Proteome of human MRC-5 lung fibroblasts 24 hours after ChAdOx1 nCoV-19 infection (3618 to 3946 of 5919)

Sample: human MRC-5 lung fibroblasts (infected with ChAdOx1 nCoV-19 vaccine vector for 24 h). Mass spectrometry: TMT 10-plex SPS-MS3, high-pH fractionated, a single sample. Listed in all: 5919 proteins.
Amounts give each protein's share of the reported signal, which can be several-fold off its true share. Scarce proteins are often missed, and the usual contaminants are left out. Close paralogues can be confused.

POLR1F [Q3B726]: 46 ppm; CLSTN1 [O94985]: 46 ppm; CLEC11A [Q9Y240]: 46 ppm; MTIF3 [Q9H2K0]: 46 ppm; PLGRKT [Q9HBL7]: 46 ppm; TMBIM6 [P55061]: 45 ppm; C8orf82 [Q6P1X6]: 45 ppm; ANAPC4 [Q9UJX5]: 45 ppm; DNTTIP1 [Q9H147]: 45 ppm; BCS1L [Q9Y276]: 45 ppm; XIRP1 [Q702N8]: 45 ppm; CABIN1 [Q9Y6J0]: 45 ppm.
PARD3B [Q8TEW8]: 45 ppm; UBE2G1 [P62253]: 45 ppm; DNAJA3 [Q96EY1]: 45 ppm; NRP2 [O60462]: 45 ppm; KLHL22 [Q53GT1]: 45 ppm; CARD19 [Q96LW7]: 45 ppm; ANAPC5 [Q9UJX4]: 45 ppm; MRPS26 [Q9BYN8]: 45 ppm; TMEM106B [Q9NUM4]: 45 ppm; NBR1 [Q14596]: 45 ppm; RAB8B [Q92930]: 45 ppm; TFE3 [P19532]: 45 ppm.
RBM6 [P78332]: 45 ppm; MORF4L1 [Q9UBU8]: 45 ppm; SUOX [P51687]: 45 ppm; UBP1 [Q9NZI7]: 45 ppm; KDM2A [Q9Y2K7]: 45 ppm; MIF4GD [A9UHW6]: 45 ppm; ENOPH1 [Q9UHY7]: 45 ppm; PNPLA8 [Q9NP80]: 45 ppm; PRPF38B [Q5VTL8]: 45 ppm; ARL6IP1 [Q15041]: 45 ppm; PANX1 [Q96RD7]: 45 ppm; SCO2 [O43819]: 45 ppm.
WDR45B [Q5MNZ6]: 45 ppm; LPGAT1 [Q92604]: 45 ppm; PEF1 [Q9UBV8]: 45 ppm; CASKIN2 [Q8WXE0]: 45 ppm; ITGA7 [Q13683]: 45 ppm; MDP1 [Q86V88]: 45 ppm; PBLD [P30039]: 45 ppm; H-INV:HIT000292931: 45 ppm; PHIP [Q8WWQ0]: 45 ppm; SCAMP4 [Q969E2]: 45 ppm; TLE4 [Q04727]: 45 ppm; LIMD2 [Q9BT23]: 45 ppm.
WDR41 [Q9HAD4]: 45 ppm; ATP6AP2 [O75787]: 45 ppm; KGD4 [P82909]: 45 ppm; SNCA [P37840]: 44 ppm; TAPBPL [Q9BX59]: 44 ppm; LGALS8 [O00214]: 44 ppm; IFT81 [Q8WYA0]: 44 ppm; NSMCE3 [Q96MG7]: 44 ppm; PGPEP1 [Q9NXJ5]: 44 ppm; CYBC1 [Q9BQA9]: 44 ppm; CHD3 [Q12873]: 44 ppm; CDK5 [Q00535]: 44 ppm.
SREBF2 [Q12772]: 44 ppm; MRPS23 [Q9Y3D9]: 44 ppm; PITHD1 [Q9GZP4]: 44 ppm; SLC9A6 [Q92581]: 44 ppm; ICMT [O60725]: 44 ppm; ATG9A [Q7Z3C6]: 44 ppm; GGPS1 [O95749]: 44 ppm; TIMMDC1 [Q9NPL8]: 44 ppm; SZRD1 [Q7Z422]: 44 ppm; MSRB2 [Q9Y3D2]: 44 ppm; INTS7 [Q9NVH2]: 44 ppm; EMG1 [Q92979]: 44 ppm.
MRPL9 [Q9BYD2]: 44 ppm; MRPS10 [P82664]: 44 ppm; CD2BP2 [O95400]: 44 ppm; EIF4EBP1 [Q13541]: 44 ppm; CFAP20 [Q9Y6A4]: 44 ppm; PRCP [P42785]: 44 ppm; STK25 [O00506]: 44 ppm; CDK13 [Q14004]: 44 ppm; PPP2R1B [P30154]: 44 ppm; MRPS25 [P82663]: 44 ppm; TRAPPC1 [Q9Y5R8]: 44 ppm; LIN7C [Q9NUP9]: 44 ppm.
PTMA [P06454]: 44 ppm; BCL10 [O95999]: 44 ppm; INTS6 [Q9UL03]: 43 ppm; SSR3 [Q9UNL2]: 43 ppm; CREB3L1 [Q96BA8]: 43 ppm; GOLPH3 [Q9H4A6]: 43 ppm; MPHOSPH10 [O00566]: 43 ppm; ZNF330 [Q9Y3S2]: 43 ppm; NCAPH [Q15003]: 43 ppm; NDUFAF1 [Q9Y375]: 43 ppm; N4BP1 [O75113]: 43 ppm; AKT3 [Q9Y243]: 43 ppm.
RFC2 [P35250]: 43 ppm; MTX3 [Q5HYI7]: 43 ppm; PGP [A6NDG6]: 43 ppm; DDI2 [Q5TDH0]: 43 ppm; MROH1 [Q8NDA8]: 43 ppm; SYDE1 [Q6ZW31]: 43 ppm; ANAPC1 [Q9H1A4]: 43 ppm; SYNGR2 [O43760]: 43 ppm; SELENOM [Q8WWX9]: 43 ppm; CDK16 [Q00536]: 43 ppm; PAK1 [Q13153]: 43 ppm; TMEM30A [Q9NV96]: 43 ppm.
AGPAT1 [Q99943]: 43 ppm; MIOS [Q9NXC5]: 43 ppm; MBD2 [Q9UBB5]: 43 ppm; CLCN7 [P51798]: 43 ppm; PRKD2 [Q9BZL6]: 43 ppm; CAB39L [Q9H9S4]: 43 ppm; CEP41 [Q9BYV8]: 43 ppm; CACNB3 [P54284]: 43 ppm; DAPK1 [P53355]: 43 ppm; PSMB9 [P28065]: 43 ppm; GPD1L [Q8N335]: 43 ppm; NSMAF [Q92636]: 43 ppm.
SMPDL3A [Q92484]: 43 ppm; ZC3H4 [Q9UPT8]: 43 ppm; RNF185 [Q96GF1]: 43 ppm; GRK5 [P34947]: 43 ppm; CKS1B [P61024]: 43 ppm; BAG4 [O95429]: 43 ppm; LSM14A [Q8ND56]: 43 ppm; NFX1 [Q12986]: 43 ppm; STK11IP [Q8N1F8]: 42 ppm; CD82 [P27701]: 42 ppm; GALNT13 [Q8IUC8]: 42 ppm; RTN3 [O95197]: 42 ppm.
REEP3 [Q6NUK4]: 42 ppm; ATRAID [Q6UW56]: 42 ppm; CCND3 [P30281]: 42 ppm; SNRPB2 [P08579]: 42 ppm; NDOR1 [Q9UHB4]: 42 ppm; CSTF2T [Q9H0L4]: 42 ppm; CYFIP2 [Q96F07]: 42 ppm; USP34 [Q70CQ2]: 42 ppm; PUDP [Q08623]: 42 ppm; CYB5R4 [Q7L1T6]: 42 ppm; OGFRL1 [Q5TC84]: 42 ppm; NACAD [O15069]: 42 ppm.
CDC123 [O75794]: 42 ppm; MTHFD2 [P13995]: 42 ppm; PGRMC1 [O00264]: 42 ppm; ZNF518B [Q9C0D4]: 42 ppm; NUP85 [Q9BW27]: 42 ppm; PDCD2L [Q9BRP1]: 42 ppm; ERCC3 [P19447]: 42 ppm; SLC25A4 [P12235]: 42 ppm; TSPYL1 [Q9H0U9]: 42 ppm; PIP4K2C [Q8TBX8]: 42 ppm; BMP1 [P13497]: 42 ppm; TANGO6 [Q9C0B7]: 42 ppm.
LARP1B [Q659C4]: 42 ppm; SURF1 [Q15526]: 42 ppm; MRPL21 [Q7Z2W9]: 42 ppm; CLIC6 [Q96NY7]: 42 ppm; CERS2 [Q96G23]: 42 ppm; FBXO7 [Q9Y3I1]: 42 ppm; FTL [P02792]: 42 ppm; CUEDC1 [Q9NWM3]: 41 ppm; TOR1B [O14657]: 41 ppm; DPP8 [Q6V1X1]: 41 ppm; SMAD5 [Q99717]: 41 ppm; BAD [Q92934]: 41 ppm.
MICU2 [Q8IYU8]: 41 ppm; MRPL18 [Q9H0U6]: 41 ppm; DCAF6 [Q58WW2]: 41 ppm; TIMM13 [Q9Y5L4]: 41 ppm; LUC7L [Q9NQ29]: 41 ppm; ARHGEF6 [Q15052]: 41 ppm; PIK3CA [P42336]: 41 ppm; PIK3R1 [P27986]: 41 ppm; ADNP [Q9H2P0]: 41 ppm; TRIAP1 [O43715]: 41 ppm; CHPF [Q8IZ52]: 41 ppm; RFC4 [P35249]: 41 ppm.
PFN2 [P35080]: 41 ppm; MPZL1 [O95297]: 41 ppm; LOXL1 [Q08397]: 41 ppm; CLCN3 [P51790]: 41 ppm; RBSN [Q9H1K0]: 41 ppm; COX7C [P15954]: 41 ppm; NID1 [P14543]: 41 ppm; TOMM20 [Q15388]: 41 ppm; TGFB1 [P01137]: 41 ppm; TSPAN2 [O60636]: 41 ppm; GTF2H2 [Q13888]: 41 ppm; RIOK2 [Q9BVS4]: 41 ppm.
PHLDB2 [Q86SQ0]: 41 ppm; AGO1 [Q9UL18]: 41 ppm; NR2F1 [P10589]: 41 ppm; C17orf75 [Q9HAS0]: 41 ppm; SRSF10 [O75494]: 41 ppm; ICAM5 [Q9UMF0]: 41 ppm; MED10 [Q9BTT4]: 41 ppm; MYO19 [Q96H55]: 41 ppm; ZFYVE26 [Q68DK2]: 41 ppm; MRPS11 [P82912]: 41 ppm; MTMR12 [Q9C0I1]: 41 ppm; ZFYVE9 [O95405]: 41 ppm.
PJA2 [O43164]: 41 ppm; IGFBP2 [P18065]: 40 ppm; MRPS18C [Q9Y3D5]: 40 ppm; SLC30A1 [Q9Y6M5]: 40 ppm; JUNB [P17275]: 40 ppm; LRRC53 [A6NM62]: 40 ppm; CTSZ [Q9UBR2]: 40 ppm; DPF2 [Q92785]: 40 ppm; NCOA7 [Q8NI08]: 40 ppm; MTMR2 [Q13614]: 40 ppm; DIPK1A [Q5T7M9]: 40 ppm; EI24 [O14681]: 40 ppm.
CPSF4 [O95639]: 40 ppm; TPST1 [O60507]: 40 ppm; CCDC51 [Q96ER9]: 40 ppm; HEMK2 [Q9Y5N5]: 40 ppm; VPS9D1 [Q9Y2B5]: 40 ppm; EP300 [Q09472]: 40 ppm; AKAP17A [Q02040]: 40 ppm; FAM20B [O75063]: 40 ppm; HDHD5 [Q9BXW7]: 40 ppm; CNOT7 [Q9UIV1]: 40 ppm; NAA20 [P61599]: 40 ppm; REEP2 [Q9BRK0]: 40 ppm.
CANT1 [Q8WVQ1]: 40 ppm; ZC3H11A [O75152]: 40 ppm; MRM3 [Q9HC36]: 40 ppm; USP25 [Q9UHP3]: 40 ppm; OSTM1 [Q86WC4]: 40 ppm; PNKP [Q96T60]: 40 ppm; GAR1 [Q9NY12]: 40 ppm; RPAP1 [Q9BWH6]: 40 ppm; MFAP1 [P55081]: 40 ppm; TELO2 [Q9Y4R8]: 40 ppm; LSM6 [P62312]: 40 ppm; HMGN3 [Q15651]: 40 ppm.
MSRB3 [Q8IXL7]: 40 ppm; MAST4 [O15021]: 40 ppm; TIMM10 [P62072]: 39 ppm; MICU3 [Q86XE3]: 39 ppm; INPP4A [Q96PE3]: 39 ppm; PNO1 [Q9NRX1]: 39 ppm; WDR13 [Q9H1Z4]: 39 ppm; COL4A3 [Q01955]: 39 ppm; AKTIP [Q9H8T0]: 39 ppm; HACD2 [Q6Y1H2]: 39 ppm; OSTC [Q9NRP0]: 39 ppm; PBX1 [P40424]: 39 ppm.
CHLSN [Q9BRJ6]: 39 ppm; RTL8C [A6ZKI3]: 39 ppm; LDLRAP1 [Q5SW96]: 39 ppm; CYP2S1 [Q96SQ9]: 39 ppm; MRPL55 [Q7Z7F7]: 39 ppm; KIAA2013 [Q8IYS2]: 39 ppm; CEND1 [Q8N111]: 39 ppm; UQCR10 [Q9UDW1]: 39 ppm; CD47 [Q08722]: 39 ppm; TFCP2 [Q12800]: 39 ppm; TEAD3 [Q99594]: 39 ppm; RBM19 [Q9Y4C8]: 39 ppm.
NOA1 [Q8NC60]: 39 ppm; TMEM192 [Q8IY95]: 39 ppm; FLYWCH2 [Q96CP2]: 39 ppm; OGFR [Q9NZT2]: 39 ppm; METTL3 [Q86U44]: 39 ppm; SPCS3 [P61009]: 39 ppm; AGAP1 [Q9UPQ3]: 39 ppm; BABAM2 [Q9NXR7]: 39 ppm; CHD1 [O14646]: 39 ppm; ARSJ [Q5FYB0]: 39 ppm; NOP9 [Q86U38]: 39 ppm; COMMD6 [Q7Z4G1]: 39 ppm.
MLH1 [P40692]: 39 ppm; LIG1 [P18858]: 39 ppm; TRAPPC2 [P0DI81]: 39 ppm; S100A16 [Q96FQ6]: 39 ppm; NHP2 [Q9NX24]: 39 ppm; BACH1 [O14867]: 39 ppm; HSPB7 [Q9UBY9]: 39 ppm; MED8 [Q96G25]: 39 ppm; SRXN1 [Q9BYN0]: 39 ppm; GNAI3 [P08754]: 39 ppm; SPPL2B [Q8TCT7]: 39 ppm; CCDC168 [Q8NDH2]: 39 ppm.
STXBP4 [Q6ZWJ1]: 38 ppm; ARF5 [P84085]: 38 ppm; REXO4 [Q9GZR2]: 38 ppm; RPRD1B [Q9NQG5]: 38 ppm; UBE2J1 [Q9Y385]: 38 ppm; POLE3 [Q9NRF9]: 38 ppm; NEDD4L [Q96PU5]: 38 ppm; SLC2A3 [P11169]: 38 ppm; CLEC16A [Q2KHT3]: 38 ppm; COL14A1 [Q05707]: 38 ppm; ERO1B [Q86YB8]: 38 ppm; FBXO9 [Q9UK97]: 38 ppm.
NDUFB3 [O43676]: 38 ppm; SIRT5 [Q9NXA8]: 38 ppm; TERF2 [Q15554]: 38 ppm; BICC1 [Q9H694]: 38 ppm; ALKBH5 [Q6P6C2]: 38 ppm; TSPO [P30536]: 38 ppm; SSU72 [Q9NP77]: 38 ppm; LIMK2 [P53671]: 38 ppm; IFT74 [Q96LB3]: 38 ppm; BCAS4 [Q8TDM0]: 38 ppm; LNPK [Q9C0E8]: 38 ppm; SCO1 [O75880]: 38 ppm.
JAGN1 [Q8N5M9]: 38 ppm; SECISBP2L [Q93073]: 38 ppm; IER3IP1 [Q9Y5U9]: 38 ppm; CDK17 [Q00537]: 38 ppm; PAG1 [Q9NWQ8]: 38 ppm; DDX49 [Q9Y6V7]: 38 ppm; PTPN2 [P17706]: 38 ppm; SCAMP2 [O15127]: 38 ppm; TPST2 [O60704]: 38 ppm; RHBDD2 [Q6NTF9]: 38 ppm; LRRC14 [Q15048]: 38 ppm; NAXD [Q8IW45]: 38 ppm.
CHKB [Q9Y259]: 38 ppm; SCD5 [Q86SK9]: 38 ppm; UBAC1 [Q9BSL1]: 38 ppm; SELENOO [Q9BVL4]: 38 ppm; FGFR1OP2 [Q9NVK5]: 38 ppm.